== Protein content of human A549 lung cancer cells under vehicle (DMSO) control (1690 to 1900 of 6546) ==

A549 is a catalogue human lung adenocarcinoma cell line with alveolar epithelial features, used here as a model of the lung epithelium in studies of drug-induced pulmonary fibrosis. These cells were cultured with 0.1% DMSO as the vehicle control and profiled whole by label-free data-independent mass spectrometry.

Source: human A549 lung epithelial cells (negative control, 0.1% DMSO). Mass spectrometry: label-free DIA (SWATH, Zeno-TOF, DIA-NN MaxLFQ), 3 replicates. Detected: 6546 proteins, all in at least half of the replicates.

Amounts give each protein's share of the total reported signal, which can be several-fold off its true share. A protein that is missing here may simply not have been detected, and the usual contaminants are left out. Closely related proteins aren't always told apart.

Gene name,Amount (ppm)
MYO6,95
UTP14A,95
TRAPPC3,95
FLOT2,95
DNAJB11,95
NDUFS4,95
PREP,95
PLOD3,95
TSPO,95
SF3B4,95
UNC45A,95
CSTF3,95
RO60,95
MRPL10,95
PIN4,95
SLC35B2,95
SEPTIN6,95
ACBD5,94
NIFK,94
TRNT1,94
CD46,94
ACTR3B,94
CRKL,94
USP8,94
PFKL,94
IPO9,94
NXF1,94
NQO2,94
SNX6,94
NCKAP1,94
GNAI1,93
MRPL37,93
AK4,93
TIMM17B,93
ITGA1,93
CIAO1,93
FNTA,93
CEP44,93
FLII,93
ATAD3A,93
CNN2,93
DDX24,93
QNG1,93
B4GALT1,93
GGCT,93
HMBS,93
ABI1,92
CAVIN2,92
MRPL11,92
ACSL4,92
ITPR3,92
SAFB,92
ST13,92
DENND4C,92
PPP1R12A,92
TMEM160,92
DLGAP5,92
MRPL4,92
PITPNB,92
SMARCC2,92
RBM12,92
STXBP2,92
BMS1,92
ADAM9,92
PICALM,91
PDCD11,91
RPP30,91
UBAP2L,91
DDX52,91
FNTB,91
MRPL1,91
SLTM,91
FAM98B,91
VKORC1,91
POLR2A,91
TIMM23,91
NDUFB10,91
GALK1,91
NUP107,91
PTRH2,91
DNAJC9,91
CSTB,91
LARP4B,91
TSPAN6,91
TBCE,90
CARM1,90
COPG2,90
SRP72,90
EHD4,90
DPYSL4,90
NDUFS7,90
PFDN2,90
MAP2K1,90
AAAS,90
TMEM126A,90
MBOAT7,90
PDS5B,90
TWNK,90
EPN1,90
DKK1,90
HSPA14,90
WDR18,89
PHF6,89
XPO7,89
PMPCB,89
MMS19,89
C11orf54,89
ALG13,89
NECAB1,89
MEMO1,89
PLAA,89
STAU1,89
FMR1,89
PPIL3,89
DGCR6,89
CTSL,89
POLR2E,88
MSI2,88
PPP1CC,88
PTER,88
PLPBP,88
SLC4A1AP,88
RTN4RL2,88
IFT27,88
IGBP1,88
MRPS5,87
MRPL3,87
CALD1,87
AHCYL2,87
ATP6V0A1,87
MRPL38,87
YARS2,87
ATL2,87
CSTF2,87
VIL1,87
AKR1B15,87
LEO1,87
MVK,87
PALLD,87
JAGN1,87
LACTB,87
BID,87
SH3PXD2B,86
ARFGAP1,86
ARHGEF1,86
DNAH8,86
MAP7,86
OPA1,86
NTMT1,86
AASDHPPT,86
COPS4,86
TBRG4,86
CDH17,86
CAP2,86
FHL2,86
MIA2,86
SUPT5H,86
LEMD2,85
RANBP2,85
CD109,85
MAN2C1,85
DFFA,85
POGZ,85
CCS,85
AFG3L2,85
PTBP2,85
CARD19,85
TCIRG1,85
HNRNPH2,85
EIF2B1,85
SHPK,85
SACM1L,85
POLR3F,85
MTX2,84
MRPL17,84
RNF213,84
NIBAN2,84
UBA5,84
KPNA1,84
AP3D1,84
FBXO38,84
PTBP3,84
GLG1,84
PUDP,84
MAP1LC3B2/MAP1LC3B,84
THOP1,84
SOAT1,84
ABCC2,83
NOMO1,83
CASK,83
PURB,83
UACA,83
PARVA,83
SGTA,83
DCBLD2,83
ATP6V1E1,83
RAB9A,83
TANC1,83
MYO18A,83
DDX56,83
SEPHS1,83
YTHDF3,83
PLIN2,83
TMEM263,83
LEFTY1,83
SYNJ2BP,83
QKI,82
UBE2D1,82
HEATR1,82
MRRF,82
NEDD4L,82